== adprh ADP-ribosylarginine hydrolase in Danio rerio ==

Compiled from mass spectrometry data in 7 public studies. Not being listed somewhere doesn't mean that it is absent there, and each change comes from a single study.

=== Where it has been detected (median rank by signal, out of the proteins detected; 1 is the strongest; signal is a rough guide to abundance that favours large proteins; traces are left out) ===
ventricle	#1100 of 5000 (1 study)
atrium	#1300 of 5300 (1 study)
liver	#1400 of 5200 (1 study)
heart	#740 of 1200 (1 study)
gastrointestinal tract	#900 of 1700 (1 study)
larval trunk	#2200 of 5700 (1 study)
sperm	#2200 of 4700 (1 study)
larva	#3000 of 6000 (1 study)